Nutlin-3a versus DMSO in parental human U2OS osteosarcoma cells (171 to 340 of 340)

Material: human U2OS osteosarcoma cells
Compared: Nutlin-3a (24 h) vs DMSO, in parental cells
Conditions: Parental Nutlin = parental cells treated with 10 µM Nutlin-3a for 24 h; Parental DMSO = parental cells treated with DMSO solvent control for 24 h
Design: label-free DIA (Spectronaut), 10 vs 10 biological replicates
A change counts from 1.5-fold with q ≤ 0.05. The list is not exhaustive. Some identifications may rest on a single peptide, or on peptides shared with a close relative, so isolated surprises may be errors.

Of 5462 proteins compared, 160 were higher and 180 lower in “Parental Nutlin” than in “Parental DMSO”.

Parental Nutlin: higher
All-trans-retinol 13,14-reductase (RETSAT): 1.9-fold, 10/10 agree, q=7e-07; Neural cell adhesion molecule L1 (L1CAM): 1.9-fold, 10/10 agree, q=0.0006; Fibroblast growth factor 1 (FGF1): 1.8-fold, 10/10 agree, q=5e-07; Amphoterin-induced protein 2 (AMIGO2): 1.8-fold, 10/10 agree, q=2e-06; TP53-regulated inhibitor of apoptosis 1 (TRIAP1): 1.8-fold, 10/10 agree, q=4e-06; Transcription factor E2F4 (E2F4): 1.8-fold, 9/9 agree, q=0.0001; DnaJ homolog subfamily B member 2 (DNAJB2): 1.8-fold, 10/10 agree, q=2e-06; Protein tweety homolog 3 (TTYH3): 1.8-fold, 10/10 agree, q=8e-05; Intermembrane lipid transfer protein VPS13C (VPS13C): 1.8-fold, 10/10 agree, q=9e-07; Protein S100-A16 (S100A16): 1.8-fold, 10/10 agree, q=0.0001; Tissue alpha-L-fucosidase (FUCA1): 1.8-fold, 10/10 agree, q=4e-07; Glia-derived nexin (SERPINE2): 1.8-fold, 10/10 agree, q=2e-05; cAMP-dependent protein kinase type I-alpha regulatory subunit (PRKAR1A): 1.7-fold, 10/10 agree, q=2e-05; F-box only protein 22 (FBXO22): 1.7-fold, 10/10 agree, q=6e-06; Cytoplasmic polyadenylation element-binding protein 4 (CPEB4): 1.7-fold, 10/10 agree, q=2e-05; CAP-Gly domain-containing linker protein 4 (CLIP4): 1.7-fold, 10/10 agree, q=0.0002; Major vault protein (MVP): 1.7-fold, 10/10 agree, q=5e-08; Protein LRATD2 (LRATD2): 1.7-fold, 10/10 agree, q=0.05; 1-phosphatidylinositol 4,5-bisphosphate phosphodiesterase delta-1 (PLCD1): 1.7-fold, 10/10 agree, q=5e-05; Protein S100-A6 (S100A6): 1.7-fold, 9/10 agree, q=0.001; Choline-phosphate cytidylyltransferase A (PCYT1A): 1.7-fold, 10/10 agree, q=6e-07; DNA damage-binding protein 2 (DDB2): 1.7-fold, 10/10 agree, q=0.0002; Inhibitor of nuclear factor kappa-B kinase-interacting protein (IKBIP): 1.7-fold, 10/10 agree, q=2e-06; Gamma-crystallin S (CRYGS): 1.7-fold, 10/10 agree, q=0.0003; Gasdermin-E (GSDME): 1.7-fold, 10/10 agree, q=4e-05.
Collagen alpha-1(VI) chain (COL6A1): 1.7-fold, 10/10 agree, q=9e-07; Sodium-dependent phosphate transporter 1 (SLC20A1): 1.7-fold, 10/10 agree, q=0.001; Optineurin (OPTN): 1.7-fold, 10/10 agree, q=0.0001; Sodium/hydrogen exchanger 1 (SLC9A1): 1.7-fold, 10/10 agree, q=0.004; Phosphatidylinositol 4-kinase type 2-alpha (PI4K2A): 1.7-fold, 10/10 agree, q=3e-07; Oxysterol-binding protein-related protein 3 (OSBPL3): 1.7-fold, 10/10 agree, q=0.0004; Alpha-crystallin B chain (CRYAB): 1.7-fold, 10/10 agree, q=0.0001; Cystatin-C (CST3): 1.7-fold, 10/10 agree, q=0.0001; NADPH-dependent 3-demethoxyubiquinone 3-hydroxylase, mitochondrial (COQ7): 1.7-fold, 9/10 agree, q=0.02; Ephrin type-A receptor 2 (EPHA2): 1.6-fold, 10/10 agree, q=8e-05; LIM domain and actin-binding protein 1 (LIMA1): 1.6-fold, 10/10 agree, q=0.002; Glutathione peroxidase 1 (GPX1): 1.6-fold, 10/10 agree, q=3e-08; Gamma-aminobutyric acid receptor-associated protein-like 1 (GABARAPL1): 1.6-fold, 10/10 agree, q=2e-07; 14 kDa phosphohistidine phosphatase (PHPT1): 1.6-fold, 10/10 agree, q=0.0002; Matrix-remodeling-associated protein 7 (MXRA7): 1.6-fold, 10/10 agree, q=0.002; RNA/RNP complex-1-interacting phosphatase (DUSP11): 1.6-fold, 9/10 agree, q=0.0003; Small ribosomal subunit protein uS11 (RPS14): 1.6-fold, 8/10 agree, q=0.02; MICAL-like protein 1 (MICALL1): 1.6-fold, 10/10 agree, q=1e-06; DNA repair protein complementing XP-C cells (XPC): 1.6-fold, 10/10 agree, q=2e-07; Zinc finger FYVE domain-containing protein 1 (ZFYVE1): 1.6-fold, 10/10 agree, q=1e-05; Unconventional myosin-VI (MYO6): 1.6-fold, 10/10 agree, q=3e-07; Scavenger receptor cysteine-rich domain-containing group B protein (SSC4D): 1.6-fold, 9/10 agree, q=0.03; Junction plakoglobin (JUP): 1.6-fold, 10/10 agree, q=8e-06; N-sulphoglucosamine sulphohydrolase (SGSH): 1.6-fold, 10/10 agree, q=8e-08; Procathepsin L (CTSL): 1.6-fold, 10/10 agree, q=0.0003.
Integrin alpha-3 (ITGA3): 1.6-fold, 10/10 agree, q=1e-06; Telomerase protein component 1 (TEP1): 1.6-fold, 10/10 agree, q=0.002; Transcription factor E3 (TFE3): 1.6-fold, 10/10 agree, q=0.001; F-box only protein 2 (FBXO2): 1.6-fold, 8/10 agree, q=0.03; Insulin-like growth factor 1 receptor (IGF1R): 1.6-fold, 10/10 agree, q=0.007; Endoplasmic reticulum resident protein 44 (ERP44): 1.6-fold, 10/10 agree, q=0.0002; Syntaxin-6 (STX6): 1.6-fold, 10/10 agree, q=1e-05; Sterile alpha motif domain-containing protein 9 (SAMD9): 1.6-fold, 10/10 agree, q=2e-05; Programmed cell death protein 4 (PDCD4): 1.6-fold, 9/10 agree, q=0.02; Biogenesis of lysosome-related organelles complex 1 subunit 2 (BLOC1S2): 1.6-fold, 10/10 agree, q=8e-06; Zinc finger protein 385A (ZNF385A): 1.6-fold, 10/10 agree, q=0.0001; Integrin beta-8 (ITGB8): 1.6-fold, 10/10 agree, q=0.02; Transcription factor Jun (JUN): 1.6-fold, 10/10 agree, q=9e-05; Retinoid-inducible serine carboxypeptidase (SCPEP1): 1.6-fold, 10/10 agree, q=7e-08; Cancer-related nucleoside-triphosphatase (NTPCR): 1.5-fold, 10/10 agree, q=1e-05; Phosphatidylinositol-3,5-bisphosphate 3-phosphatase MTMR14 (MTMR14): 1.5-fold, 9/10 agree, q=0.01; Class E basic helix-loop-helix protein 40 (BHLHE40): 1.5-fold, 9/10 agree, q=0.02; ADP-ribosylation factor-like protein 15 (ARL15): 1.5-fold, 10/10 agree, q=1e-06; Transmembrane protein 131 (TMEM131): 1.5-fold, 9/10 agree, q=0.04; Amyloid-beta precursor protein (APP): 1.5-fold, 10/10 agree, q=7e-05; NFX1-type zinc finger-containing protein 1 (ZNFX1): 1.5-fold, 10/10 agree, q=0.0002; Solute carrier family 2, facilitated glucose transporter member 3 (SLC2A3): 1.5-fold, 10/10 agree, q=2e-05; Protein transport protein Sec24D (SEC24D): 1.5-fold, 10/10 agree, q=0.02; Podocalyxin (PODXL): 1.5-fold, 10/10 agree, q=0.03; 5'-AMP-activated protein kinase subunit beta-2 (PRKAB2): 1.5-fold, 10/10 agree, q=5e-06.

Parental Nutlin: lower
Cyclin-dependent kinases regulatory subunit 1 (CKS1B): 2-fold, 10/10 agree, q=8e-07; RecQ-mediated genome instability protein 1 (RMI1): 2-fold, 9/10 agree, q=0.0006; Cytoskeleton-associated protein 2 (CKAP2): 2-fold, 10/10 agree, q=7e-05; Kinetochore protein Nuf2 (NUF2): 2-fold, 10/10 agree, q=7e-10; Serine/threonine-protein kinase greatwall (MASTL): 2-fold, 10/10 agree, q=8e-05; Chromatin assembly factor 1 subunit A (CHAF1A): 2-fold, 8/9 agree, q=0.02; Centromere protein H (CENPH): 2-fold, 9/10 agree, q=0.0007; 2-hydroxyacylsphingosine 1-beta-galactosyltransferase (UGT8): 2-fold, 10/10 agree, q=0.0004; Sperm surface protein Sp17 (SPA17): 1.9-fold, 9/9 agree, q=5e-07; DNA polymerase epsilon subunit 4 (POLE4): 1.9-fold, 10/10 agree, q=3e-06; Sperm-associated antigen 5 (SPAG5): 1.9-fold, 10/10 agree, q=3e-06; Chromosome-associated kinesin KIF4A (KIF4A): 1.9-fold, 10/10 agree, q=5e-12; Syndecan-2 (SDC2): 1.9-fold, 7/8 agree, q=0.02; Proline-rich protein 36 (PRR36): 1.9-fold, 9/10 agree, q=0.03; Protein diaphanous homolog 3 (DIAPH3): 1.9-fold, 10/10 agree, q=3e-05; Cyclin-dependent kinase 1 (CDK1): 1.9-fold, 10/10 agree, q=4e-09; Ubiquitin carboxyl-terminal hydrolase 22 (USP22): 1.9-fold, 10/10 agree, q=5e-05; Bifunctional 3'-5' exonuclease/ATP-dependent helicase WRN (WRN): 1.9-fold, 10/10 agree, q=7e-07; Ras GTPase-activating-like protein IQGAP3 (IQGAP3): 1.8-fold, 10/10 agree, q=1e-08; Protein lin-54 homolog (LIN54): 1.8-fold, 10/10 agree, q=0.02; General transcription factor 3C polypeptide 2 (GTF3C2): 1.8-fold, 10/10 agree, q=0.0002; Telomerase Cajal body protein 1 (WRAP53): 1.8-fold, 10/10 agree, q=0.0001; DNA topoisomerase 3-alpha (TOP3A): 1.8-fold, 9/9 agree, q=0.0001; Inositol-tetrakisphosphate 1-kinase (ITPK1): 1.8-fold, 10/10 agree, q=5e-06; Telomere-associated protein RIF1 (RIF1): 1.8-fold, 10/10 agree, q=3e-08; DNA (cytosine-5)-methyltransferase 1 (DNMT1): 1.8-fold, 10/10 agree, q=1e-06.
Kinesin-like protein KIF14 (KIF14): 1.8-fold, 10/10 agree, q=0.0002; ETS domain-containing transcription factor ERF (ERF): 1.8-fold, 10/10 agree, q=4e-06; E3 SUMO-protein ligase PIAS4 (PIAS4): 1.8-fold, 10/10 agree, q=9e-06; DNA polymerase delta subunit 3 (POLD3): 1.8-fold, 10/10 agree, q=2e-06; DNA-binding protein inhibitor ID-1 (ID1): 1.8-fold, 9/10 agree, q=0.007; Chromatin accessibility complex protein 1 (CHRAC1): 1.8-fold, 10/10 agree, q=7e-09; Gap junction alpha-1 protein (GJA1): 1.7-fold, 9/9 agree, q=0.0002; WD repeat-containing protein 62 (WDR62): 1.7-fold, 10/10 agree, q=9e-06; DNA replication complex GINS protein SLD5 (GINS4): 1.7-fold, 10/10 agree, q=8e-10; Cyclin-dependent kinases regulatory subunit 2 (CKS2): 1.7-fold, 10/10 agree, q=0.0002; DNA replication complex GINS protein PSF2 (GINS2): 1.7-fold, 10/10 agree, q=3e-08; Sal-like protein 2 (SALL2): 1.7-fold, 9/9 agree, q=0.0001; Mis18-binding protein 1 (MIS18BP1): 1.7-fold, 7/7 agree, q=0.03; Uncharacterized protein C9orf40 (C9orf40): 1.7-fold, 8/10 agree, q=0.04; Hyaluronan mediated motility receptor (HMMR): 1.7-fold, 9/10 agree, q=0.0006; Caspase-2 (CASP2): 1.7-fold, 9/9 agree, q=0.02; Histone-lysine N-methyltransferase EHMT2 (EHMT2): 1.7-fold, 10/10 agree, q=0.01; 52 kDa repressor of the inhibitor of the protein kinase (THAP12): 1.7-fold, 9/10 agree, q=0.02; Inhibitor of growth protein 5 (ING5): 1.7-fold, 10/10 agree, q=7e-05; Integrator complex assembly factor BRAT1 (BRAT1): 1.7-fold, 10/10 agree, q=8e-07; Glutamine and serine-rich protein 1 (QSER1): 1.7-fold, 10/10 agree, q=2e-05; Acyl-CoA (8-3)-desaturase (FADS1): 1.7-fold, 10/10 agree, q=0.0008; Coiled-coil domain-containing protein 85C (CCDC85C): 1.7-fold, 10/10 agree, q=0.002; DNA polymerase delta catalytic subunit (POLD1): 1.7-fold, 10/10 agree, q=3e-10; Helicase-like transcription factor (HLTF): 1.7-fold, 10/10 agree, q=7e-07; Structural maintenance of chromosomes flexible hinge domain-containing protein 1 (SMCHD1): 1.7-fold, 10/10 agree, q=1e-09.
Gasdermin-D (GSDMD): 1.7-fold, 9/10 agree, q=0.007; Kinesin-like protein KIF15 (KIF15): 1.6-fold, 10/10 agree, q=3e-10; E3 ubiquitin-protein ligase RAD18 (RAD18): 1.6-fold, 10/10 agree, q=0.005; Zinc finger MYM-type protein 3 (ZMYM3): 1.6-fold, 10/10 agree, q=7e-06; DNA polymerase epsilon subunit 3 (POLE3): 1.6-fold, 10/10 agree, q=2e-05; Centrosome-associated protein ALMS1 (ALMS1): 1.6-fold, 8/8 agree, q=0.01; Protein CIP2A (CIP2A): 1.6-fold, 10/10 agree, q=3e-06; Retinoblastoma-associated protein (RB1): 1.6-fold, 10/10 agree, q=2e-08; RNA-binding protein 4B (RBM4B): 1.6-fold, 8/10 agree, q=0.02; Homeobox protein SIX4 (SIX4): 1.6-fold, 10/10 agree, q=0.0003; Receptor expression-enhancing protein 4 (REEP4): 1.6-fold, 10/10 agree, q=5e-06; Fanconi anemia group I protein (FANCI): 1.6-fold, 10/10 agree, q=0.0004; MAX gene-associated protein (MGA): 1.6-fold, 10/10 agree, q=0.0003; MORF4 family-associated protein 1 (MRFAP1): 1.6-fold, 10/10 agree, q=7e-05; Single-stranded DNA-binding protein 3 (SSBP3): 1.6-fold, 8/8 agree, q=0.0002; HIRA-interacting protein 3 (HIRIP3): 1.6-fold, 10/10 agree, q=3e-06; Box C/D snoRNA protein 1 (ZNHIT6): 1.6-fold, 10/10 agree, q=0.04; Melanoma antigen preferentially expressed in tumors (PRAME): 1.6-fold, 10/10 agree, q=9e-06; Zinc finger protein 24 (ZNF24): 1.6-fold, 10/10 agree, q=0.0005; 18S rRNA (guanine-N(7))-methyltransferase (BUD23): 1.6-fold, 10/10 agree, q=2e-06; Polyamine-modulated factor 1 (PMF1): 1.6-fold, 10/10 agree, q=1e-05; Polycomb complex protein BMI-1 (BMI1): 1.6-fold, 10/10 agree, q=0.0002; Mediator of RNA polymerase II transcription subunit 19 (MED19): 1.6-fold, 9/10 agree, q=0.03; Insulin receptor substrate 1 (IRS1): 1.6-fold, 10/10 agree, q=0.0003; CUE domain-containing protein 2 (CUEDC2): 1.6-fold, 10/10 agree, q=2e-06; Small VCP/p97-interacting protein (SVIP): 1.6-fold, 10/10 agree, q=1e-05.
Replication factor C subunit 4 (RFC4): 1.5-fold, 10/10 agree, q=1e-08; Krueppel-like factor 16 (KLF16): 1.5-fold, 10/10 agree, q=0.0002; Zinc finger protein 608 (ZNF608): 1.5-fold, 10/10 agree, q=0.005; Transcription elongation factor A protein-like 2 (TCEAL2): 1.5-fold, 10/10 agree, q=0.006; Zinc finger MYM-type protein 1 (ZMYM1): 1.5-fold, 10/10 agree, q=0.004; Exosome complex component MTR3 (EXOSC6): 1.5-fold, 9/10 agree, q=0.006; Zinc finger protein 114 (ZNF114): 1.5-fold, 9/10 agree, q=0.009; Gamma-aminobutyric acid receptor-associated protein-like 2 (GABARAPL2): 1.5-fold, 10/10 agree, q=0.01; HAUS augmin-like complex subunit 6 (HAUS6): 1.5-fold, 9/9 agree, q=0.001; Chromobox protein homolog 2 (CBX2): 1.5-fold, 10/10 agree, q=0.0002; Histone-lysine N-methyltransferase NSD2 (NSD2): 1.5-fold, 10/10 agree, q=0.001; Mitotic spindle assembly checkpoint protein MAD2A (MAD2L1): 1.5-fold, 10/10 agree, q=7e-07; DNA polymerase epsilon subunit 2 (POLE2): 1.5-fold, 10/10 agree, q=0.0002; Activating transcription factor 7-interacting protein 1 (ATF7IP): 1.5-fold, 9/10 agree, q=0.004; Heterogeneous nuclear ribonucleoprotein H3 (HNRNPH3): 1.5-fold, 10/10 agree, q=0.003; CDK2-associated and cullin domain-containing protein 1 (CACUL1): 1.5-fold, 9/10 agree, q=0.02; Microtubule nucleation factor SSNA1 (SSNA1): 1.5-fold, 9/10 agree, q=0.01.